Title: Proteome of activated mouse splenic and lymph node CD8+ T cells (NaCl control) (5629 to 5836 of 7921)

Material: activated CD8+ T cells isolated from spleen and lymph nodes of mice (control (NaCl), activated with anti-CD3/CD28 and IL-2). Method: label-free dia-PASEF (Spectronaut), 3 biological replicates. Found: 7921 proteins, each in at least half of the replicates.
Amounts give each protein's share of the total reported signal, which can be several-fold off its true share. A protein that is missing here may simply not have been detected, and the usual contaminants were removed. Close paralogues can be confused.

5629. Dag1 [Q62165]; 11 ppm
5630. Cytip [Q91VY6]; 11 ppm
5631. Tmem11 [Q8BK08]; 11 ppm
5632. Rnf138 [Q9CQE0]; 11 ppm
5633. Plcg2 [Q8CIH5]; 11 ppm
5634. Sntb1 [Q99L88]; 11 ppm
5635. Erlec1 [Q8VEH8]; 11 ppm
5636. Mgat2 [Q921V5]; 11 ppm
5637. Mospd3 [Q8BGG6]; 11 ppm
5638. Plekhf2 [Q91WB4]; 11 ppm
5639. Ndor1 [A2AI05]; 11 ppm
5640. H2-Aa [P14434]; 11 ppm
5641. Agpat1 [O35083]; 11 ppm
5642. Pdzd8 [B9EJ80]; 11 ppm
5643. Tecpr1 [Q80VP0]; 11 ppm
5644. Cenatac [Q4VA36]; 11 ppm
5645. Trps1 [Q925H1]; 11 ppm
5646. Acad10 [Q8K370]; 11 ppm
5647. Fosl1 [P48755]; 11 ppm
5648. Akap11 [E9Q777]; 11 ppm
5649. Phf12 [Q5SPL2]; 11 ppm
5650. Oas3 [Q8VI93]; 11 ppm
5651. Cep135 [Q6P5D4]; 11 ppm
5652. Sinhcaf [Q8C8M1]; 11 ppm
5653. Osbpl3 [D3YTT6]; 11 ppm
5654. Cd3d [P04235]; 11 ppm
5655. Exo1 [Q9QZ11]; 11 ppm
5656. Urgcp [Q5NCI0]; 11 ppm
5657. Odf2 [A3KGV1]; 11 ppm
5658. Cldnd1 [Q9CQX5]; 11 ppm
5659. Rc3h2 [P0C090]; 11 ppm
5660. Trmt44 [Q9D2Q2]; 11 ppm
5661. Lamc1 [F8VQJ3]; 11 ppm
5662. Ctsw [P56203]; 11 ppm
5663. Mapk11 [Q9WUI1]; 11 ppm
5664. Ift74 [Q8BKE9]; 11 ppm, seen in 2 of 3
5665. Nceh1 [Q8BLF1]; 11 ppm
5666. Gtpbp6 [Q3U6U5]; 11 ppm
5667. Bicra [F8VPZ9]; 11 ppm
5668. Taf13 [P61216]; 11 ppm
5669. Abl2 [Q4JIM5]; 11 ppm
5670. Dis3l [Q8C0S1]; 11 ppm
5671. Ddhd2 [Q80Y98]; 11 ppm
5672. Kxd1 [E9QNP0]; 11 ppm
5673. Tma7 [Q8K003]; 11 ppm
5674. Tle1 [Q62440]; 11 ppm
5675. Pex12 [Q8VC48]; 11 ppm
5676. Dtx2 [Q8R3P2]; 11 ppm
5677. Traf3ip1 [Q149C2]; 11 ppm
5678. Ttc38 [A3KMP2]; 11 ppm
5679. Wdr62 [E9QK36]; 11 ppm
5680. Micu1 [Q8VCX5]; 11 ppm
5681. Limk2 [O54785]; 11 ppm
5682. Senp6 [Q6P7W0]; 11 ppm
5683. Cnot6 [Q8K3P5]; 11 ppm
5684. Scarb2 [O35114]; 11 ppm
5685. Scarb1 [Q61009]; 11 ppm
5686. Uckl1 [Q91YL3]; 11 ppm
5687. Mtfr1 [Q99MB2]; 11 ppm
5688. Bloc1s5 [Q8R015]; 11 ppm
5689. Haspin [Q9Z0R0]; 11 ppm
5690. Lcor [A0A571BF12]; 11 ppm
5691. Myo5a [Q99104]; 11 ppm
5692. Tmem177 [Q8BPE4]; 11 ppm
5693. Pan2 [Q8BGF7]; 11 ppm
5694. Trappc2 [Q9CQP2]; 11 ppm
5695. Nr2c2ap [Q3TV70]; 11 ppm
5696. Ergic3 [Q9CQE7]; 11 ppm
5697. Mllt6 [B1AR09]; 11 ppm
5698. Znf654 [Q9DAU9]; 11 ppm
5699. C1galt1 [Q9JJ06]; 11 ppm
5700. Naaa [Q9D7V9]; 11 ppm
5701. Zfp809 [G3X9G7]; 11 ppm
5702. Ift27 [Q9D0P8]; 11 ppm
5703. Rasal1 [Q9Z268]; 11 ppm
5704. Lins1 [Q8BRI6]; 11 ppm
5705. Chka [O54804]; 11 ppm
5706. Edrf1 [Q6GQV7]; 11 ppm
5707. Cyth2 [P63034]; 11 ppm
5708. Asxl2 [Q8BZ32]; 11 ppm
5709. Samd4b [G5E8A7]; 11 ppm
5710. Cdca4 [Q9CWM2]; 11 ppm
5711. L3mbtl2 [P59178]; 11 ppm
5712. Mcee [Q9D1I5]; 11 ppm
5713. Rab23 [Q9D4I9]; 11 ppm
5714. Fbxo42 [Q6PDJ6]; 11 ppm
5715. Klhl7 [Q8BUL5]; 11 ppm
5716. Sgpp1 [Q9JI99]; 11 ppm
5717. Patz1 [Q5NBY9]; 11 ppm
5718. Amy2a5 [P00688]; 11 ppm
5719. Q9CPX4, Ferritin; 11 ppm
5720. Rin3 [P59729]; 11 ppm
5721. Opa3 [Q505D7]; 11 ppm
5722. Cbx8 [Q9QXV1]; 11 ppm
5723. Zfp106 [E9Q7S1]; 11 ppm
5724. Rdh13 [Q8CEE7]; 11 ppm
5725. Tax1bp3 [Q9DBG9]; 11 ppm
5726. Sel1l [Q9Z2G6]; 11 ppm
5727. Lclat1 [Q3UN02]; 11 ppm
5728. Snrnp25 [Q8VIK1]; 11 ppm
5729. Spryd7 [Q3TFQ1]; 11 ppm
5730. Pak4 [Q8BTW9]; 11 ppm
5731. Q91WD4, UPF0415 protein C7orf25 homolog; 11 ppm
5732. Herpud1 [Q9JJK5]; 11 ppm
5733. Zhx1 [P70121]; 11 ppm
5734. Gse1 [Q3U3C9]; 11 ppm
5735. Mettl9 [Q9EPL4]; 11 ppm
5736. Tmem106b [Q80X71]; 11 ppm
5737. Herc1 [E9PZP8]; 11 ppm
5738. Fn3krp [Q8K274]; 11 ppm
5739. Abi3 [Q8BYZ1]; 11 ppm
5740. Ece1 [Q4PZA2]; 11 ppm
5741. Bora [Q8BS90]; 11 ppm
5742. Pgs1 [Q8BHF7]; 11 ppm
5743. Pla2g15 [Q8VEB4]; 11 ppm
5744. Sumf1 [Q8R0F3]; 11 ppm
5745. Gstcd [Q5RL51]; 11 ppm
5746. Cic [Q924A2]; 11 ppm
5747. Mrs2 [Q5NCE8]; 11 ppm
5748. Klhl25 [Q8R2P1]; 11 ppm
5749. Lnx2 [Q91XL2]; 11 ppm
5750. Coa5 [Q99M07]; 11 ppm
5751. Pknox1 [O70477]; 11 ppm
5752. Nf2 [P46662]; 11 ppm
5753. Csrp2 [P97314]; 11 ppm
5754. Csad [Q9DBE0]; 11 ppm
5755. Smad1 [P70340]; 11 ppm
5756. Cinp [Q9D0V8]; 11 ppm
5757. Yae1d1 [Q8BPG2]; 11 ppm
5758. Cdkn2d [Q60773]; 10 ppm
5759. Dclk1 [A0A0G2JE54]; 10 ppm
5760. Hvcn1 [Q3U2S8]; 10 ppm
5761. Hip1 [Q8VD75]; 10 ppm
5762. Rfx1 [P48377]; 10 ppm
5763. Slc16a3 [P57787]; 10 ppm
5764. Crlf2 [A0A0G2JGP1]; 10 ppm
5765. Q9D2X8, Uncharacterized protein C8orf76 homolog; 10 ppm
5766. Yipf5 [Q9EQQ2]; 10 ppm
5767. Terf1 [P70371]; 10 ppm
5768. Nat9 [Q3UG98]; 10 ppm
5769. Bdp1 [Q571C7]; 10 ppm
5770. Id3 [P41133]; 10 ppm
5771. Txnl4b [Q8BUH1]; 10 ppm
5772. Tsr3 [Q5HZH2]; 10 ppm
5773. Ripor2 [Q80U16]; 10 ppm
5774. Crybg3 [A0A338P6N4]; 10 ppm
5775. Cdk5rap2 [Q8K389]; 10 ppm
5776. Arsa [P50428]; 10 ppm
5777. Ikbke [Q9R0T8]; 10 ppm
5778. Pip4p1 [Q3TWL2]; 10 ppm
5779. Osbpl2 [Q8BX94]; 10 ppm
5780. Faap20 [Q3UN58]; 10 ppm
5781. Jarid2 [Q62315]; 10 ppm
5782. Trpc4ap [Q9JLV2]; 10 ppm
5783. Gpank1 [Q61858]; 10 ppm
5784. Rcor3 [A0A0A6YXM5]; 10 ppm
5785. Galnt6 [Q8C7U7]; 10 ppm
5786. Myo10 [F8VQB6]; 10 ppm
5787. Pts [Q9R1Z7]; 10 ppm
5788. Dpp8 [Q80YA7]; 10 ppm
5789. Ccdc51 [Q3URS9]; 10 ppm
5790. Acss1 [Q99NB1]; 10 ppm
5791. Slc30a5 [Q8R4H9]; 10 ppm
5792. Fbxl15 [Q91W61]; 10 ppm
5793. Ammecr1 [Q9JHT5]; 10 ppm
5794. Bbc3 [Q99ML1]; 10 ppm
5795. Rrnad1 [E0CYK3]; 10 ppm, seen in 2 of 3
5796. Lxn [P70202]; 10 ppm
5797. Cebpb [P28033]; 10 ppm
5798. Stk11 [Q9WTK7]; 10 ppm
5799. Lemd2 [Q6DVA0]; 10 ppm
5800. Tuba8 [Q9JJZ2]; 10 ppm
5801. Lmtk2 [Q3TYD6]; 10 ppm
5802. Tmed3 [Q78IS1]; 10 ppm
5803. F8TZM2, Polyprotein; 10 ppm
5804. Tfap4 [Q9JIZ5]; 10 ppm
5805. Slc35a1 [Q61420]; 10 ppm
5806. Znf655 [Q9CZP3]; 10 ppm
5807. Dnase2 [P56542]; 10 ppm
5808. Lfng [O09010]; 10 ppm
5809. Cant1 [Q8VCF1]; 10 ppm
5810. Blzf1 [Q8R2X8]; 10 ppm
5811. Zfpl1 [Q9DB43]; 10 ppm
5812. Ptpn9 [O35239]; 10 ppm
5813. Ms4a4b [Q9ES61]; 10 ppm
5814. Itprid2 [Q922B9]; 10 ppm
5815. Arl5a [Q80ZU0]; 10 ppm
5816. Dennd1a [Q8K382]; 10 ppm
5817. Pptc7 [Q6NVE9]; 10 ppm
5818. Zbtb14 [Q08376]; 10 ppm
5819. Calcoco1 [Q8CGU1]; 10 ppm
5820. Myl11 [P97457]; 10 ppm
5821. Etaa1 [Q5SVT3]; 10 ppm
5822. Gfi1 [P70338]; 10 ppm
5823. Mier3 [Q3UHF3]; 10 ppm
5824. Ogg1 [O08760]; 10 ppm
5825. Tmem242 [Q8VCR3]; 10 ppm
5826. Slc25a32 [Q8BMG8]; 10 ppm
5827. Ap4b1 [Q9WV76]; 10 ppm
5828. Unkl [Q5FWH2]; 10 ppm
5829. Ccnd3 [P30282]; 10 ppm
5830. Rmi1 [Q9D4G9]; 10 ppm
5831. Aggf1 [Q7TN31]; 10 ppm
5832. Tube1 [Q9D6T1]; 10 ppm
5833. Mbnl2 [Q8C181]; 10 ppm
5834. Ttc19 [Q8CC21]; 10 ppm
5835. Cmah [Q61419]; 10 ppm
5836. Macir [Q8VEB3]; 10 ppm